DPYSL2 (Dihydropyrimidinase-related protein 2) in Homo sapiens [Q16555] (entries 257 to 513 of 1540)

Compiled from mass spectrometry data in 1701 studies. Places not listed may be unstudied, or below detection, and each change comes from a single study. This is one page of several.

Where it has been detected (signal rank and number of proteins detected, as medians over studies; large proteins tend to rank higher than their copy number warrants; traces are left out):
  endometrial stromal cells  #98 of 1300 (1 study)
  KM12L4a cells  #210 of 5600 (1 study)
  menstrual blood-derived mesenchymal stem cells  #99 of 1300 (1 study)
  LS180 cells  #290 of 11000 (1 study)
  SGBS preadipocytes  #140 of 2600 (1 study)
  SW1990 cells  #230 of 7000 (1 study)
  liver endothelial cells  #260 of 8400 (1 study)
  OE19 cells  #160 of 3200 (1 study)
  renal proximal tubular epithelial cells (Homo sapiens with BK polyomavirus)  #240 of 7500 (1 study)
  embryonic stem cells  #240 of 7100 (6 studies, 110 to 1000)
  neuroepithelial stem cells  #160 of 3200 (1 study)
  renal proximal tubular epithelial cells  #240 of 7500 (1 study)
  thoracic aorta  #230 of 6800 (1 study)
  lung tumor  #190 of 4700 (5 studies, 81 to 260)
  MOLT-4 cells  #210 of 5600 (2 studies, 210 to 220)
  luminal progenitor cells  #220 of 5800 (1 study)
  lung endothelial cells  #260 of 8500 (1 study)
  metastatic pancreatic ductal adenocarcinoma tumor  #240 of 7000 (1 study)
  blood outgrowth endothelial cells  #260 of 8300 (1 study)
  kidney tubules  #200 of 5000 (1 study)
  A549 cells (Homo sapiens with Influenza A virus)  #240 of 7100 (4 studies, 180 to 880)
  LN-229 cells  #130 of 2000 (2 studies, 110 to 140)
  HCCLM3 cells  #220 of 5800 (1 study)
  HFFF2 cells (Homo sapiens with Human betaherpesvirus 5)  #240 of 6800 (1 study)
  SK-N-SH cells (Homo sapiens with Severe acute respiratory syndrome coronavirus 2)  #200 of 4600 (1 study)
  brain microvascular endothelial cells  #200 of 4900 (5 studies, 150 to 300)
  decidua  #130 of 1900 (1 study)
  P12-ICHIKAWA cells  #170 of 3300 (1 study)
  PEER cells  #170 of 3400 (1 study)
  SUM159PT cells  #220 of 5600 (6 studies, 140 to 380)
  kidney tubulointerstitium  #250 of 6800 (1 study)
  aortic endothelial cells  #240 of 6100 (2 studies, 150 to 320)
  astrocytes  #190 of 4000 (3 studies, 170 to 650)
  glomeruli  #110 of 1200 (4 studies, 53 to 140)
  skin  #130 of 1900 (16 studies, middle half 130 to 260)
  iPSC-derived midbrain progenitor cells  #260 of 6700 (1 study)
  muscle-tendon tissue  #170 of 3000 (1 study)
  OCI-AML3 cells  #210 of 4300 (3 studies, 200 to 220)
  pancreatic tumor  #230 of 5100 (4 studies, 190 to 240)
  endothelial colony forming cells  #290 of 8300 (1 study)
  3D bone model  #180 of 3300 (1 study)
  glioblastoma stem cells  #190 of 3400 (1 study)
  RPE1 cells  #180 of 3000 (5 studies, 73 to 300)
  HFF-1 cells (Homo sapiens with Monkeypox virus)  #180 of 3000 (1 study)
  myoblasts  #170 of 2700 (2 studies, 110 to 220)
  spleen  #180 of 3200 (1 study)
  SKM-1 cells  #250 of 6000 (1 study)
  U-87 MG cells  #240 of 5200 (4 studies, 96 to 520)
  LS174T cells  #230 of 4700 (2 studies, 99 to 350)
  iPSC-derived cardiac cells  #270 of 6800 (1 study)
  mesenchymal stem cells  #230 of 4800 (4 studies, 160 to 320)
  SW620 cells  #240 of 5000 (6 studies, 180 to 540)
  THP-1 cells (Homo sapiens with Mycobacterium marinum)  #180 of 3100 (1 study)
  honeycomb cyst airway  #200 of 3500 (1 study)
  UM-UC-3 cells  #220 of 4100 (2 studies, 180 to 250)
  fibroblasts  #250 of 5700 (6 studies, 72 to 520)
  left atrial appendage  #160 of 2200 (1 study)
  UMRC-2 cells  #160 of 2400 (1 study)
  melanoma  #290 of 7300 (3 studies, 260 to 370)
  carotid atherosclerotic plaque  #190 of 3000 (2 studies, 92 to 280)
  DKFZ-BT40 cells  #260 of 5600 (1 study)
  tumor pericytes  #250 of 5600 (1 study)
  lung airway cells  #130 of 1500 (1 study)
  placental villi  #200 of 3200 (1 study)
  kidney endothelial cells  #320 of 8500 (1 study)
  KM12C cells  #280 of 6800 (1 study)
  anus  #180 of 2600 (1 study)
  microglia  #300 of 7200 (1 study)
  HepAD38 cells  #230 of 4400 (1 study)
  breast  #170 of 2300 (6 studies, 98 to 210)
  AC16 cells (Homo sapiens with Severe acute respiratory syndrome coronavirus 2)  #230 of 4400 (1 study)
  EOL-1 cells  #270 of 5900 (1 study)
  H4 cells  #250 of 5100 (1 study)
  testis  #220 of 3900 (2 studies, 170 to 270)
  skull bone marrow  #230 of 4300 (1 study)
  valve interstitial cells  #310 of 7600 (1 study)
  HPB-ALL cells  #200 of 3200 (1 study)
  placental villi (Homo sapiens with Zika virus)  #200 of 3200 (1 study)
  DKFZ-BT66 cells  #270 of 5700 (1 study)
  SK-OV-3 cells  #220 of 3900 (5 studies, 140 to 1200)
  HFF-1 cells  #250 of 4700 (4 studies, 150 to 400)
  melanoma tumor  #190 of 2700 (1 study)
  HFF-1 cells (Homo sapiens with Human betaherpesvirus 5)  #260 of 5100 (1 study)
  LM2 cells  #310 of 7400 (1 study)
  pericytes (Homo sapiens with Human immunodeficiency virus 1 with Severe acute respiratory syndrome coronavirus 2)  #300 of 6500 (1 study)
  iPSC-derived retinal pigment epithelium  #320 of 7600 (1 study)
  NT2 cells  #290 of 6100 (2 studies, 240 to 340)
  myoblasts (Homo sapiens with Zika virus)  #210 of 3300 (1 study)
  colon mucosa  #230 of 3700 (4 studies, 210 to 310)
  glioma stem cells  #310 of 7000 (3 studies, 150 to 430)
  endometrium  #240 of 4000 (1 study)
  OCI-AML2 cells  #270 of 5200 (2 studies, 260 to 280)
  transplanted colon organoids  #260 of 4700 (1 study)
  visceral adipose tissue  #180 of 2300 (3 studies, 150 to 240)
  CD34+ hematopoietic stem/progenitor cells  #320 of 7000 (1 study)
  SUIT-2 cells  #180 of 2300 (2 studies, 100 to 260)
  HFFF-TERT fibroblasts (Homo sapiens with Human betaherpesvirus 5)  #320 of 7000 (2 studies, 240 to 390)
  ERα-CALUX cells  #260 of 4700 (1 study)
  small airway  #200 of 2600 (1 study)
  AC16 cells  #310 of 6500 (2 studies, 190 to 420)
  bone marrow mesenchymal progenitor cells  #220 of 3500 (1 study)
  SD-1 cells  #290 of 5700 (1 study)
  brain endothelial cells  #350 of 8500 (1 study)
  MV4-11 cells  #310 of 6300 (6 studies, 160 to 420)
  LPS141 cells  #310 of 6600 (1 study)
  prostate  #190 of 2500 (4 studies, 150 to 1100)
  ACHN cells  #220 of 3400 (1 study)
  mammary gland  #120 of 950 (1 study)
  foreskin fibroblasts  #220 of 3000 (3 studies, 99 to 380)
  LM3 cells  #290 of 5300 (1 study)
  colon  #260 of 4300 (9 studies, middle half 160 to 360)
  iPSC-derived macrophages  #260 of 4500 (4 studies, 110 to 470)
  A549 cells (Homo sapiens with Influenza B virus)  #290 of 5300 (1 study)
  teratoma  #230 of 3400 (1 study)
  DLD-1 cells  #250 of 3800 (9 studies, middle half 190 to 320)
  A549 cells (Homo sapiens with Human adenovirus C serotype 5)  #300 of 5600 (1 study)
  kidney organoids  #250 of 3800 (2 studies, 110 to 390)
  iPSC-derived cardiomyocyte differentiation culture  #270 of 4400 (1 study)
  TIG-3 cells  #330 of 6700 (1 study)
  olfactory neuroepithelial cells  #220 of 2900 (1 study)
  HAP1 cells  #340 of 7000 (12 studies, middle half 260 to 450)
  PL-21 cells  #310 of 5700 (1 study)
  BEAS-2B cells  #210 of 2500 (3 studies, 140 to 680)
  cancer cell lines  #350 of 6900 (2 studies, 240 to 450)
  stem cell-derived cardiomyocyte aggregates  #260 of 4000 (1 study)
  HUVEC  #320 of 6000 (7 studies, 120 to 510)
  amnion  #190 of 2100 (1 study)
  intermediate monocytes  #270 of 4100 (1 study)
  THP-1 macrophages  #290 of 4800 (11 studies, middle half 160 to 360)
  appendix  #190 of 2000 (1 study)
  intestinal organoid monolayers (Homo sapiens with microbial community)  #340 of 6300 (1 study)
  SiHa cells (Homo sapiens with Human papillomavirus type 16)  #270 of 3900 (1 study)
  colorectal cancer organoids  #290 of 4600 (4 studies, 100 to 400)
  NLF cells  #260 of 3600 (1 study)
  pleura  #320 of 5500 (1 study)
  WM239A cells  #360 of 7200 (1 study)
  ileum  #260 of 3500 (1 study)
  pancreatic islets  #300 of 4700 (3 studies, 130 to 690)
  SW48 cells  #250 of 3400 (1 study)
  92-1 cells  #240 of 2900 (1 study)
  intervertebral disc (Homo sapiens with Mycobacterium tuberculosis)  #160 of 1400 (1 study)
  exocrine pancreas parenchyma  #220 of 2500 (1 study)
  alveolar type 2 epithelial cells  #220 of 2600 (1 study)
  seminal vesicle  #190 of 1800 (1 study)
  NCI-H660 cells  #430 of 9500 (1 study)
  olfactory mucosa  #260 of 3300 (1 study)
  MDA-MB-468 cells  #330 of 5600 (5 studies, 320 to 1900)
  VL-17A cells  #350 of 6100 (1 study)
  gastric tumor stroma  #180 of 1500 (1 study)
  RPTEC/TERT1 cells  #260 of 3300 (2 studies, 180 to 330)
  pericytes (Homo sapiens with Severe acute respiratory syndrome coronavirus 2)  #360 of 6500 (1 study)
  MOLT-16 cells  #260 of 3400 (1 study)
  monocyte-derived macrophages  #270 of 3400 (11 studies, middle half 160 to 330)
  dermal microvascular endothelial cells  #370 of 6700 (2 studies, 89 to 660)
  ChiPS4 cells  #280 of 3900 (1 study)
  MO3.13 cells  #200 of 1800 (4 studies, 65 to 840)
  carotid artery  #220 of 2200 (1 study)
  tubulointerstitium  #170 of 1300 (1 study)
  sonicate fluid  #200 of 1900 (2 studies, 160 to 240)
  ovarian tumor  #400 of 7300 (3 studies, 340 to 440)
  NBL-S cells  #290 of 3900 (1 study)
  U251 cells  #340 of 5400 (3 studies, 280 to 530)
  U937 cells  #340 of 5400 (6 studies, 190 to 720)
  pancreatic tumor stroma  #210 of 1900 (1 study)
  kidney tubular epithelial cells  #450 of 9200 (1 study)
  MRC-5 cells  #230 of 2400 (2 studies, 87 to 380)
  NCI-H2030 cells  #360 of 5600 (2 studies, 230 to 490)
  ovarian carcinoma  #320 of 4400 (1 study)
  circulating osteoprogenitor cells  #260 of 2900 (1 study)
  tonsil  #340 of 5000 (1 study)
  A-498 cells  #360 of 5300 (2 studies, 260 to 460)
  HT-1080 cells  #350 of 5000 (5 studies, 300 to 550)
  U2OS cells  #340 of 4800 (20 studies, middle half 250 to 520)
  RCC4 cells  #390 of 6300 (1 study)
  hTERT-BJ-5ta fibroblasts  #240 of 2300 (1 study)
  NCI-H1975 cells  #370 of 5500 (2 studies, 150 to 580)
  femoral artery  #300 of 3600 (1 study)
  ECRF24 cells  #290 of 3300 (1 study)
  HepG2 cells  #380 of 5800 (21 studies, middle half 290 to 520)
  SNU-475 cells  #160 of 1000 (1 study)
  cartilage  #130 of 620 (1 study)
  iPSC-derived skeletal muscle cells  #170 of 1200 (1 study)
  HBEC3-KT cells  #340 of 4600 (1 study)
  tumor-associated macrophages  #340 of 4700 (2 studies, 250 to 440)
  subcutaneous adipose tissue  #280 of 3100 (4 studies, 190 to 330)
  kidney cortex  #280 of 3100 (3 studies, 250 to 290)
  NCM460 cells  #190 of 1300 (1 study)
  SNU-387 cells  #400 of 6300 (2 studies, 330 to 480)
  cardiac organoids  #370 of 5200 (2 studies, 240 to 500)
  THP-1 macrophages (Homo sapiens with Vaccinia virus)  #430 of 7200 (1 study)
  Jurkat cells  #380 of 5600 (19 studies, middle half 230 to 470)
  umbilical artery  #120 of 500 (1 study)
  MDA-MB-231-LM2 cells  #380 of 5600 (1 study)
  thyroid gland  #330 of 4000 (3 studies, 230 to 330)
  placenta  #210 of 1600 (3 studies, 150 to 380)
  adipose-derived stem cells  #290 of 3100 (1 study)
  PANC-1 and stellate cell co-culture  #240 of 2200 (1 study)
  HFE cells  #210 of 1700 (1 study)
  SNU-C5 cells (Homo sapiens with Escherichia coli)  #500 of 9100 (1 study)
  bone marrow mesenchymal stem cells  #330 of 4000 (3 studies, 63 to 480)
  Caco-2 cells (Homo sapiens with Severe acute respiratory syndrome coronavirus 2)  #380 of 5100 (4 studies, 200 to 730)
  3D intestinal model  #170 of 1100 (1 study)
  HPNE cells  #370 of 4900 (1 study)
  Panc-1 cells  #400 of 5600 (8 studies, middle half 310 to 780)
  right atrial appendage  #330 of 3900 (1 study)
  SW1710 cells  #270 of 2500 (1 study)
  diffuse intrinsic pontine glioma cells  #270 of 2600 (1 study)
  skin-derived mast cells  #340 of 4100 (1 study)
  UPMD2 cells  #300 of 3200 (1 study)
  MOLM-13 cells  #370 of 4800 (4 studies, 140 to 1100)
  SW480 cells  #430 of 6500 (9 studies, middle half 310 to 700)
  bronchial epithelial cells (Homo sapiens with Severe acute respiratory syndrome coronavirus 2)  #390 of 5400 (1 study)
  RD cells  #470 of 7700 (2 studies, 460 to 490)
  low-grade serous ovarian carcinoma cell lines  #400 of 5500 (1 study)
  platelets  #300 of 3100 (7 studies, 14 to 780)
  skin tumor  #320 of 3500 (2 studies, 200 to 450)
  3D intestinal model (Homo sapiens with Entamoeba histolytica)  #190 of 1200 (1 study)
  left ventricle  #390 of 5000 (5 studies, 210 to 520)
  peripheral blood mononuclear cells  #430 of 5900 (5 studies, 330 to 1100)
  HMEC-1 cells  #320 of 3300 (1 study)
  MDA-MB-231 cells  #360 of 4100 (40 studies, middle half 200 to 520)
  bronchial epithelial cells (Homo sapiens with Severe acute respiratory syndrome-related coronavirus)  #410 of 5400 (1 study)
  WM-266-4 cells  #280 of 2500 (1 study)
  heart  #300 of 2800 (5 studies, 260 to 740)
  tumor interstitial fluid  #210 of 1400 (2 studies, 34 to 380)
  hepatocyte-like cells  #320 of 3300 (1 study)
  HLE-B3 cells  #380 of 4600 (1 study)
  SK-MEL-147 cells  #510 of 8000 (1 study)
  astrocytes (Homo sapiens with Severe acute respiratory syndrome coronavirus 2)  #420 of 5600 (1 study)
  regulatory T cells  #320 of 3100 (1 study)
  SEM cells  #510 of 8100 (1 study)
  gastric cancer cell lines  #500 of 7500 (1 study)
  mobilized peripheral blood CD34+ cells  #520 of 8300 (1 study)
  HPAF-II cells  #350 of 3800 (2 studies, 310 to 390)
  N/TERT keratinocytes  #390 of 4700 (1 study)
  SK-HEP-1 cells  #350 of 3600 (1 study)
  PeTa cells  #350 of 3700 (1 study)
  heart left ventricle  #320 of 3100 (5 studies, 230 to 530)
  SNU-C5 cells  #520 of 8000 (1 study)
  kidney  #290 of 2500 (9 studies, middle half 230 to 390)
  left ventricle myocardium  #300 of 2700 (3 studies, 120 to 520)
  liver metastasis  #500 of 7000 (1 study)
  PNT1A cells  #440 of 5300 (1 study)
  RPMI-8226 cells  #420 of 4900 (3 studies, 290 to 660)
  ML-2 cells  #460 of 5800 (1 study)
  PC-3 cells  #460 of 5800 (10 studies, middle half 330 to 570)
  143B cells  #400 of 4500 (1 study)
  Huh7 cells  #500 of 6900 (13 studies, middle half 420 to 700)
  SKOV3-IP1 cells  #480 of 6300 (1 study)
  A2780 cells  #520 of 7300 (3 studies, 470 to 1300)
  coronary artery  #180 of 880 (1 study)
  OMM2.5 cells  #350 of 3400 (1 study)
  SNU-423 cells  #490 of 6600 (1 study)
  2102Ep cells  #340 of 3200 (1 study)
  KM12 cells  #450 of 5500 (2 studies, 110 to 800)
  NALM-6 cells  #550 of 8100 (1 study)
  lens  #180 of 880 (2 studies, 170 to 190)